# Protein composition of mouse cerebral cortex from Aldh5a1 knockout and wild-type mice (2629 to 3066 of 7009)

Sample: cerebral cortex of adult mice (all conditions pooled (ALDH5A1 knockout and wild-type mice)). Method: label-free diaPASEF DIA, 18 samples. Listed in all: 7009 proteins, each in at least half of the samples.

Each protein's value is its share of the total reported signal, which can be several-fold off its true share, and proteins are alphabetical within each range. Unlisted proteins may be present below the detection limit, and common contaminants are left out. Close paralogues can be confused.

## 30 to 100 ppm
2410002F23Rik RIKEN cDNA 2410002F23 gene
Abcb8 Mitochondrial potassium channel ATP-binding subunit
Abcd2 ATP-binding cassette sub-family D member 2
Abce1 ATP-binding cassette sub-family E member 1
Acads Short-chain specific acyl-CoA dehydrogenase, mitochondrial
Acsl1 Long-chain-fatty-acid--CoA ligase 1
Acss1 Acetyl-coenzyme A synthetase 2-like, mitochondrial
Actg1 Actin, gamma, cytoplasmic 1
Adcy3 Adenylate cyclase type 3
Adcy9 Adenylate cyclase type 9
Afap1 Actin filament-associated protein 1
Agap1 Arf-GAP with GTPase, ANK repeat and PH domain-containing protein 1
Ago1 Protein argonaute-1
Ago2 Protein argonaute-2
Agpat5 1-acyl-sn-glycerol-3-phosphate acyltransferase epsilon
Aimp2 Aminoacyl tRNA synthase complex-interacting multifunctional protein 2
Akr1e2 1,5-anhydro-D-fructose reductase
Akt1s1 Proline-rich AKT1 substrate 1
Akt3 RAC-gamma serine/threonine-protein kinase
Alpl Alkaline phosphatase, tissue-nonspecific isozyme
Ampd2 AMP deaminase 2
Amt Aminomethyltransferase, mitochondrial
Ankh Mineralization regulator ANKH
Ankrd34a Ankyrin repeat domain 34A
Appl2 DCC-interacting protein 13-beta
Arhgap39 Rho GTPase-activating protein 39
Armc8 Armadillo repeat-containing protein 8
Arpc1b Actin-related protein 2/3 complex subunit 1B
Arrb1 Beta-arrestin-1
Arvcf Splicing regulator ARVCF
Asphd2 Aspartate beta-hydroxylase domain-containing protein 2
Atp13a1 Endoplasmic reticulum transmembrane helix translocase
Atxn2 Ataxin-2
Bcas3 BCAS3 microtubule associated cell migration factor
Bcl2l1 Bcl-2-like protein 1
Begain Brain-enriched guanylate kinase-associated protein
Birc6 Dual E2 ubiquitin-conjugating enzyme/E3 ubiquitin-protein ligase BIRC6
Btbd17 BTB/POZ domain-containing protein 17
C1ql3 Complement C1q-like protein 3
C2cd2l Phospholipid transfer protein C2CD2L
Cacna1b Voltage-dependent N-type calcium channel subunit alpha
Cacnb1 Voltage-dependent L-type calcium channel subunit beta-1
Capza1 F-actin-capping protein subunit alpha
Cbx5 Chromobox protein homolog 5
Ccar1 Cell division cycle and apoptosis regulator protein 1
Ccar2 Cell cycle and apoptosis regulator protein 2
Ccdc22 Coiled-coil domain-containing protein 22
Ccn3 CCN family member 3
Ccz1 Vacuolar fusion protein CCZ1 homolog
Cdc34 Ubiquitin-conjugating enzyme E2 R1
Cdh11 Cadherin-11
Cdk16 Cyclin-dependent kinase 16
Cds1 Phosphatidate cytidylyltransferase 1
Celf5 CUGBP, Elav-like family member 5
Chac2 Putative glutathione-specific gamma-glutamylcyclotransferase 2
Chd4 Chromodomain-helicase-DNA-binding protein 4
Chgb Secretogranin-1
Cic Protein capicua homolog
Cldn11 Claudin-11
Clic1 Chloride intracellular channel protein 1
Clpb Mitochondrial disaggregase
Cmbl Carboxymethylenebutenolidase homolog
Cnot1 CCR4-NOT transcription complex subunit 1
Cntfr Ciliary neurotrophic factor receptor subunit alpha
Cntn6 Contactin-6
Col1a2 Collagen alpha-2(I) chain
Commd10 COMM domain-containing protein 10
Commd2 COMM domain-containing protein 2
Commd5 COMM domain-containing protein 5
Comt Catechol O-methyltransferase
Comtd1 Catechol O-methyltransferase domain-containing protein 1
Cpne4 Copine-4
Cpne7 Copine-7
Cpox Oxygen-dependent coproporphyrinogen-III oxidase, mitochondrial
Cpsf3 Cleavage and polyadenylation specificity factor subunit 3
Creg1 Protein CREG1
Crybb1 Beta-crystallin B1
Csnk1a1 Casein kinase I isoform alpha
Cstf2 Cleavage stimulation factor subunit 2
Ctsz Cathepsin Z
Cul5 Cullin-5
Dap3 Small ribosomal subunit protein mS29
Dcps m7GpppX diphosphatase
Dgkg Diacylglycerol kinase gamma
Dhcr7 7-dehydrocholesterol reductase
Dhrs4 Dehydrogenase/reductase SDR family member 4
Dis3l2 DIS3-like exonuclease 2
Dnajb4 DnaJ homolog subfamily B member 4
Dnajb5 DnaJ homolog subfamily B member 5
Dnajb6 DnaJ homolog subfamily B member 6
Dpm3 Dolichol-phosphate mannosyltransferase subunit 3
Drg1 Developmentally-regulated GTP-binding protein 1
Dtymk Thymidylate kinase
Dusp14 Dual specificity protein phosphatase 14
Echdc1 Ethylmalonyl-CoA decarboxylase
Edc4 Enhancer of mRNA-decapping protein 4
Eea1 Early endosome antigen 1
Efnb2 Ephrin-B2
Efnb3 Ephrin-B3
Eif2b4 Translation initiation factor eIF2B subunit delta
Eif2s2 Eukaryotic translation initiation factor 2 subunit 2
Eif4g2 Eukaryotic translation initiation factor 4 gamma 2
Eif5b Eukaryotic translation initiation factor 5B
Elp1 Elongator complex protein 1
Elp2 Elongator complex protein 2
Elp3 Elongator complex protein 3
Eml2 Echinoderm microtubule-associated protein-like 2
Epha4 Ephrin type-A receptor 4
Ephb2 Ephrin type-B receptor 2
Ero1b ERO1-like protein beta
Esyt2 Extended synaptotagmin-2
Evi5l Ecotropic viral integration site 5 like
Evl Ena/VASP-like protein
F6ZGI7
Fads2 Acyl-CoA 6-desaturase
Fahd1 Oxaloacetate tautomerase FAHD1, mitochondrial
Fam234b Protein FAM234B
Fam3c Protein FAM3C
Fbxo22 F-box only protein 22
Fbxo41 F-box only protein 41
Fdxr NADPH:adrenodoxin oxidoreductase, mitochondrial
Fgf12 Fibroblast growth factor 12
Fhip2a FHF complex subunit HOOK interacting protein 2A
Flad1 FAD synthase
Fn3krp Ketosamine-3-kinase
Fxn Frataxin, mitochondrial
G6pdx Glucose-6-phosphate 1-dehydrogenase X
Gadd45gip1 Large ribosomal subunit protein mL64
Galc Galactocerebrosidase
Gatad2b Transcriptional repressor p66-beta
Gatc Glutamyl-tRNA(Gln) amidotransferase subunit C, mitochondrial
Get4 Golgi to ER traffic protein 4 homolog
Gfra2 GDNF family receptor alpha-2
Gga1 ADP-ribosylation factor-binding protein GGA1
Gipc1 PDZ domain-containing protein GIPC1
Glg1 Golgi apparatus protein 1
Gmpr2 GMP reductase 2
Golm2 Protein GOLM2
Gosr1 Golgi SNAP receptor complex member 1
Gpcpd1 Glycerophosphocholine phosphodiesterase GPCPD1
Gria3 Glutamate receptor 3
Grik3 Glutamate receptor ionotropic, kainate 3
Gtf2i General transcription factor II-I
Gtpbp1 GTP-binding protein 1
Hcn4 Potassium/sodium hyperpolarization-activated cyclic nucleotide-gated channel 4
Hdac11 Histone deacetylase 11
Hddc2 5'-deoxynucleotidase HDDC2
Heatr5b HEAT repeat-containing protein 5B
Hectd3 E3 ubiquitin-protein ligase HECTD3
Hecw1 E3 ubiquitin-protein ligase HECW1
Hexa Beta-hexosaminidase subunit alpha
Hibch 3-hydroxyisobutyryl-CoA hydrolase, mitochondrial
Homer2 Homer protein homolog 2
Hsd17b8 (3R)-3-hydroxyacyl-CoA dehydrogenase
Huwe1 E3 ubiquitin-protein ligase HUWE1
Hycc2 Hyccin 2
Ids Iduronate 2-sulfatase
Ighg1 Immunoglobulin heavy constant gamma 1 (G1m marker)
Impdh1 Inosine-5'-monophosphate dehydrogenase 1
Inpp5j Phosphatidylinositol 4,5-bisphosphate 5-phosphatase A
Ints9 Integrator complex subunit 9
Ipo9 Importin-9
Isca1 Iron-sulfur cluster assembly 1 homolog, mitochondrial
Iscu Iron-sulfur cluster assembly enzyme ISCU
Ist1 IST1 homolog
Itpk1 Inositol-tetrakisphosphate 1-kinase
Jpt2 Jupiter microtubule associated homolog 2
Kcnb2 Potassium voltage-gated channel subfamily B member 2
Kcnd3 A-type voltage-gated potassium channel KCND3
Kcnip4 Kv channel-interacting protein 4
Kcnj3 G protein-activated inward rectifier potassium channel 1
Kcnq2 Potassium voltage-gated channel subfamily KQT member 2
Khdrbs2 KH domain-containing, RNA-binding, signal transduction-associated protein 2
Kifap3 Kinesin-associated protein 3
Kit Mast/stem cell growth factor receptor Kit
Lactb2 Endoribonuclease LACTB2
Lamtor1 Ragulator complex protein LAMTOR1
Lars2 Probable leucine--tRNA ligase, mitochondrial
Lcp1 Plastin-2
Lemd3 Inner nuclear membrane protein Man1
Lgi2 Leucine-rich repeat LGI family member 2
Lgmn Legumain
Limch1 LIM and calponin homology domains-containing protein 1
Limd2 LIM domain-containing protein 2
Lin7b Protein lin-7 homolog B
Lman1 Protein ERGIC-53
Lmtk3 non-specific serine/threonine protein kinase
Lpcat4 Lysophospholipid acyltransferase LPCAT4
Lpgat1 Lysophosphatidylglycerol acyltransferase 1
Lrba Lipopolysaccharide-responsive and beige-like anchor protein
Lrrc40 Leucine-rich repeat-containing protein 40
Lrrc8c Volume-regulated anion channel subunit LRRC8C
Lsm14b Protein LSM14 homolog B
Luc7l Putative RNA-binding protein Luc7-like 1
Lypla1 Acyl-protein thioesterase 1
Lztfl1 Leucine zipper transcription factor-like protein 1
Macrod1 ADP-ribose glycohydrolase MACROD1
Magi1 Membrane-associated guanylate kinase, WW and PDZ domain-containing protein 1
Man1a2 Mannosyl-oligosaccharide 1,2-alpha-mannosidase IB
Map1s Microtubule-associated protein 1S
Map6d1 MAP6 domain-containing protein 1
Map9 Microtubule-associated protein 9
Marchf5 E3 ubiquitin-protein ligase MARCHF5
Mark4 MAP/microtubule affinity-regulating kinase 4
Matk Megakaryocyte-associated tyrosine-protein kinase
Mb21d2 Nucleotidyltransferase MB21D2
Mboat2 Membrane-bound glycerophospholipid O-acyltransferase 2
Mcee Methylmalonyl-CoA epimerase, mitochondrial
Med16 Mediator of RNA polymerase II transcription subunit 16
Mertk Tyrosine-protein kinase Mer
Mfsd4a Major facilitator superfamily domain-containing protein 4A
Mia3 Transport and Golgi organization protein 1 homolog
Miga2 Mitoguardin 2
Mlf2 Myeloid leukemia factor 2
Mmut Methylmalonyl-CoA mutase, mitochondrial
Mpp1 55 kDa erythrocyte membrane protein
Mrpl11 Large ribosomal subunit protein uL11m
Mrpl16 Large ribosomal subunit protein uL16m
Mrpl20 Large ribosomal subunit protein bL20m
Mrpl24 Large ribosomal subunit protein uL24m
Mrpl28 Large ribosomal subunit protein bL28m
Mrpl3 Large ribosomal subunit protein uL3m
Mrpl4 Large ribosomal subunit protein uL4m
Mrpl45 Large ribosomal subunit protein mL45
Mrpl9 Large ribosomal subunit protein bL9m
Mrps16 Small ribosomal subunit protein bS16m
Mrps34 Small ribosomal subunit protein mS34
Mrps5 Small ribosomal subunit protein uS5m
Msmo1 Methylsterol monooxygenase 1
Mt2 Metallothionein-2
Mtfr1l Mitochondrial fission regulator 1-like
Mtmr7 Phosphatidylinositol-3-phosphate phosphatase MTMR7
Mtres1 Mitochondrial transcription rescue factor 1
Mycbp c-Myc-binding protein
Myg1 MYG1 exonuclease
Naa10 N-alpha-acetyltransferase 10
Naa20 N-alpha-acetyltransferase 20
Naa25 N-alpha-acetyltransferase 25, NatB auxiliary subunit
Naa30 N-alpha-acetyltransferase 30
Naa35 N-alpha-acetyltransferase 35, NatC auxiliary subunit
Nagk N-acetyl-D-glucosamine kinase
Naprt Nicotinate phosphoribosyltransferase
Nbdy Negative regulator of P-body association
Ndufaf3 NADH dehydrogenase [ubiquinone] 1 alpha subcomplex assembly factor 3
Ndufaf5 Arginine-hydroxylase NDUFAF5, mitochondrial
Ndufaf7 Protein arginine methyltransferase NDUFAF7, mitochondrial
Nedd4l E3 ubiquitin-protein ligase NEDD4-like
Nf1 Neurofibromin
Nfix Nuclear factor 1 X-type
Nos1 Nitric oxide synthase 1
Nptx1 Neuronal pentraxin-1
Nptx2 Neuronal pentraxin-2
Nrbp2 Nuclear receptor-binding protein 2
Nsmf NMDA receptor synaptonuclear signaling and neuronal migration factor
Ntmt1 N-terminal Xaa-Pro-Lys N-methyltransferase 1
Nudt16 U8 snoRNA-decapping enzyme
Nudt9 ADP-ribose pyrophosphatase, mitochondrial
Nup98 Nuclear pore complex protein Nup98-Nup96
Olfm2 Noelin-2
Ophn1 Oligophrenin-1
Oplah 5-oxoprolinase
Otud6b Deubiquitinase OTUD6B
Pacs2 Phosphofurin acidic cluster sorting protein 2
Pacsin2 Protein kinase C and casein kinase substrate in neurons protein 2
Pam Peptidyl-glycine alpha-amidating monooxygenase
Papss1 Bifunctional 3'-phosphoadenosine 5'-phosphosulfate synthase 1
Parn Poly(A)-specific ribonuclease PARN
Pbdc1 Protein PBDC1
Pccb Propionyl-CoA carboxylase beta chain, mitochondrial
Pcdh10 Protocadherin 10
Pcdhgc5 Protocadherin gamma-C5
Pcnp PEST proteolytic signal-containing nuclear protein
Pde1b Dual specificity calcium/calmodulin-dependent 3',5'-cyclic nucleotide phosphodiesterase 1B
Pdk1 [Pyruvate dehydrogenase (acetyl-transferring)] kinase isozyme 1, mitochondrial
Pdk3 [Pyruvate dehydrogenase (acetyl-transferring)] kinase isozyme 3, mitochondrial
Pdpk1 3-phosphoinositide-dependent protein kinase 1
Pdxdc1 Pyridoxal-dependent decarboxylase domain-containing protein 1
Pex19 Peroxisomal biogenesis factor 19
Pfas Phosphoribosylformylglycinamidine synthase
Pgm3 Phosphoacetylglucosamine mutase
Pgs1 CDP-diacylglycerol--glycerol-3-phosphate 3-phosphatidyltransferase, mitochondrial
Pick1 PRKCA-binding protein
Pih1d1 PIH1 domain-containing protein 1
Pik3r4 Phosphoinositide 3-kinase regulatory subunit 4
Pip4p2 Type 2 phosphatidylinositol 4,5-bisphosphate 4-phosphatase
Plcxd3 PI-PLC X domain-containing protein 3
Plppr1 Phospholipid phosphatase-related protein type 1
Plxnd1 Plexin-D1
Pnpla8 Calcium-independent phospholipase A2-gamma
Pon2 Serum paraoxonase/arylesterase 2
Porcn Protein-serine O-palmitoleoyltransferase porcupine
Ppm1f Protein phosphatase 1F
Ppp1r12a Protein phosphatase 1 regulatory subunit 12A
Ppp1r12c Protein phosphatase 1 regulatory subunit 12C
Ppp1r16a Protein phosphatase 1 regulatory subunit 16A
Ppp1r1b Protein phosphatase 1 regulatory subunit 1B
Ppp1r8 Nuclear inhibitor of protein phosphatase 1
Prkaca cAMP-dependent protein kinase catalytic subunit alpha
Prpf3 U4/U6 small nuclear ribonucleoprotein Prp3
Prps2 Ribose-phosphate pyrophosphokinase 2
Prr7 Proline-rich protein 7
Prrc1 Protein PRRC1
Psd PH and SEC7 domain-containing protein 1
Psmd14 26S proteasome non-ATPase regulatory subunit 14
Psmd5 26S proteasome non-ATPase regulatory subunit 5
Psme2 Proteasome activator complex subunit 2
Ptgfrn Prostaglandin F2 receptor negative regulator
Ptprn2 Receptor-type tyrosine-protein phosphatase N2
Ptprt Receptor-type tyrosine-protein phosphatase T
Pts 6-pyruvoyl tetrahydrobiopterin synthase
Puf60 Poly(U)-binding-splicing factor PUF60
Q8WUR0 Protein C19orf12 homolog
Q9CYI0 Protein Njmu-R1
R3hcc1 R3H and coiled-coil domain-containing protein 1
Rab12 Ras-related protein Rab-12
Rab24 Ras-related protein Rab-24
Rabgap1 Rab GTPase-activating protein 1
Rabgef1 Rab5 GDP/GTP exchange factor
Ralbp1 RalA-binding protein 1
Ralgapa1 Ral GTPase activating protein, alpha subunit 1
Rasa3 Ras GTPase-activating protein 3
Rbp1 Retinol-binding protein 1
Rcc1 Regulator of chromosome condensation
Rdx Radixin
Rftn2 Raftlin-2
Ric8a Chaperone Ric-8A
Rmdn3 Regulator of microtubule dynamics protein 3
Rnf126 E3 ubiquitin-protein ligase RNF126
Rnf141 RING finger protein 141
Rnf214 RING finger protein 214
Rnmt mRNA cap guanine-N(7) methyltransferase
Rnps1 RNA-binding protein with serine-rich domain 1
Rpl37a Large ribosomal subunit protein eL43
Rraga Ras-related GTP-binding protein A
Rtn4ip1 NAD(P)H oxidoreductase RTN4IP1, mitochondrial
Rundc3a RUN domain-containing protein 3A
Safb2 Scaffold attachment factor B2
Sarm1 NAD(+) hydrolase SARM1
Scyl2 SCY1-like protein 2
Sdf2 Stromal cell-derived factor 2
Sec11a Signal peptidase complex catalytic subunit SEC11A
Sec61a1 Protein transport protein Sec61 subunit alpha isoform 1
Sec63 Translocation protein SEC63 homolog
Sel1l Protein sel-1 homolog 1
Selenom Selenoprotein M
Sema4a Semaphorin-4A
Sema7a Semaphorin-7A
Sephs1 Selenide, water dikinase 1
Serinc1 Serine incorporator 1
Serpini1 Neuroserpin
Sez6l2 Seizure 6-like protein 2
Sf3a1 Splicing factor 3A subunit 1
Sf3b4 Splicing factor 3B subunit 4
Sf3b5 Splicing factor 3B subunit 5
Sf3b6 Splicing factor 3B subunit 6
Sh3bgrl2 SH3 domain-binding glutamic acid-rich-like protein 2
Sh3pxd2b SH3 and PX domain-containing protein 2B
Slc12a2 Solute carrier family 12, member 2
Slc12a9 Solute carrier family 12 member 9
Slc24a4 Sodium/potassium/calcium exchanger 4
Slc25a27 Mitochondrial uncoupling protein 4
Slc44a2 Choline transporter-like protein 2
Slmap Sarcolemmal membrane-associated protein
Smad4 Mothers against decapentaplegic homolog 4
Smpd3 Sphingomyelin phosphodiesterase 3
Snap23 Synaptosomal-associated protein 23
Snapin SNARE-associated protein Snapin
Snrpe Small nuclear ribonucleoprotein E
Snta1 Alpha-1-syntrophin
Sorbs1 Sorbin and SH3 domain containing 1
Spred1 Sprouty-related, EVH1 domain-containing protein 1
Spryd7 SPRY domain-containing protein 7
Srp19 Signal recognition particle 19 kDa protein
Srp54 Signal recognition particle subunit SRP54
Srp68 Signal recognition particle subunit SRP68
Stk11 Serine/threonine-protein kinase STK11
Strbp Spermatid perinuclear RNA-binding protein
Sult1a1 Sulfotransferase 1A1
Surf4 Surfeit locus protein 4
Svip Small VCP/p97-interacting protein
Swi5 DNA repair protein SWI5 homolog
Syt12 Synaptotagmin-12
Tango2 Transport and Golgi organization 2 homolog
Taok2 Serine/threonine-protein kinase TAO2
Tapt1 Transmembrane anterior posterior transformation protein 1
Tbc1d14 TBC1 domain family member 14
Tbce Tubulin-specific chaperone E
Tbcel Tubulin-specific chaperone cofactor E-like protein
Tbrg4 FAST kinase domain-containing protein 4
Tdrkh Tudor and KH domain-containing protein
Tecpr2 Tectonin beta-propeller repeat containing 2
Tfrc Transferrin receptor protein 1
Tial1 Tia1 cytotoxic granule-associated RNA binding protein-like 1
Tiam1 T cell lymphoma invasion and metastasis 1
Timm23 Mitochondrial import inner membrane translocase subunit Tim23
Tkfc Triokinase/FMN cyclase
Tlcd1 TLC domain-containing protein 1
Tmem38a Trimeric intracellular cation channel type A
Tmem63b Mechanosensitive cation channel TMEM63B
Tnks1bp1 182 kDa tankyrase-1-binding protein
Tp53bp1 TP53-binding protein 1
Tph2 Tryptophan 5-hydroxylase 2
Tprg1l Tumor protein p63-regulated gene 1-like protein
Trappc2b Trafficking protein particle complex 2B
Trappc4 Trafficking protein particle complex subunit 4
Trappc5 Trafficking protein particle complex subunit 5
Trappc9 Trafficking protein particle complex subunit 9
Triap1 TP53-regulated inhibitor of apoptosis 1
Trim32 E3 ubiquitin-protein ligase TRIM32
Ttc1 Tetratricopeptide repeat protein 1
Txndc5 Thioredoxin domain-containing protein 5
Txndc9 Thioredoxin domain-containing protein 9
Txnrd2 Thioredoxin reductase 2, mitochondrial
U2af1l4 Splicing factor U2AF 26 kDa subunit
Uap1 UDP-N-acetylhexosamine pyrophosphorylase
Uap1l1 UDP-N-acetylhexosamine pyrophosphorylase-like protein 1
Ube2e2 Ubiquitin-conjugating enzyme E2 E2
Ublcp1 Ubiquitin-like domain-containing CTD phosphatase 1
Ubqln4 Ubiquilin-4
Uck1 Uridine-cytidine kinase 1
Uggt1 UDP-glucose:glycoprotein glucosyltransferase 1
Ugt8 2-hydroxyacylsphingosine 1-beta-galactosyltransferase
Unc13a Protein unc-13 homolog A
Unc13b Unc-13 homolog B
Usp10 Ubiquitin carboxyl-terminal hydrolase 10
Vbp1 Prefoldin subunit 3
Vhl von Hippel-Lindau disease tumor suppressor
Vps28 Vacuolar protein sorting-associated protein 28 homolog
Vps51 Vacuolar protein sorting-associated protein 51 homolog
Vwa5a von Willebrand factor A domain-containing protein 5A
Washc5 WASH complex subunit 5
Wipf2 WAS/WASL-interacting protein family member 2
Wnk1 Serine/threonine-protein kinase WNK1
Wwp2 NEDD4-like E3 ubiquitin-protein ligase WWP2
Xkr4 XK-related protein 4
Xrn2 5'-3' exoribonuclease 2
Ylpm1 YLP motif-containing protein 1
Zc3h7b Zinc finger CCCH type containing 7B